== PYHIN1 (Pyrin and HIN domain-containing protein 1) in Homo sapiens ==

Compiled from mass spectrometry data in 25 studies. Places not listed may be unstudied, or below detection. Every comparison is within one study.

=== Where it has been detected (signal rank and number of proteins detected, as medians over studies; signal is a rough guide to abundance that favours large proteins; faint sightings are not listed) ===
lymphoma cell lines; #1100 of 9100 (1 study)
CD8+ T cell clones; #950 of 2800 (1 study)
CD4+CCR6+ T cells; #1400 of 5000 (1 study)
regulatory T cells; #1100 of 3100 (1 study)
urinary bladder; #940 of 1600 (1 study)
memory T cells; #1800 of 5500 (1 study)
CD4+ T cells; #2600 of 7700 (2 studies, 1600 to 3500)
peripheral blood mononuclear cells; #2400 of 6300 (3 studies, 2200 to 2600)
T cells; #2300 of 5300 (2 studies, 1700 to 2900)
conventional CD4+ T cells; #1900 of 3000 (1 study)
MOLT-16 cells; #2100 of 3400 (1 study)
pleura; #2800 of 5500 (1 study)
CD3+ T cells; #2200 of 3100 (1 study)
hCMEC/D3 cells; #2200 of 3200 (1 study)
CD4+ CAR-T cells; #3400 of 5100 (1 study)
naive T cells; #3500 of 5400 (1 study)
tonsil; #3400 of 5000 (1 study)
CD8+ CAR-T cells; #4200 of 6400 (1 study)
OCI-Ly1 cells; #5100 of 7900 (1 study)

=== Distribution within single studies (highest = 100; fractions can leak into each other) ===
TALL-104 cells 100, COG-LL-355h cells 92, MN-60 cells 79, MOLT-16 cells 69, down to MHH-CALL-2 cells 6

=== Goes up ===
human MCF10A cells | TGF-β1 (10 days) vs untreated | 3.1x (n=2)

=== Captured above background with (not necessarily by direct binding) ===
RNA pull-downs from nuclear extract of human cultured cells | modified AMANZI A RNA pull-down vs sense control RNA pull-down | 2.4x (n=3)
RNA pull-downs from nuclear extract of human cultured cells | unmodified AMANZI A RNA pull-down vs sense control RNA pull-down | 2.7x (n=3)
nucleic acid affinity pull-downs from lysates of human THP-1 cells | double-stranded ISD vs single-stranded ISD DNA | 6.8x (n=3)

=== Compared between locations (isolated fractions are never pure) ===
Homo sapiens CD4+ T cells | nucleus vs cytosol, resting cells | 3.7x higher (n=3)
Homo sapiens | regulatory T cells vs conventional CD4+ T cells | 3.9x higher (n=3)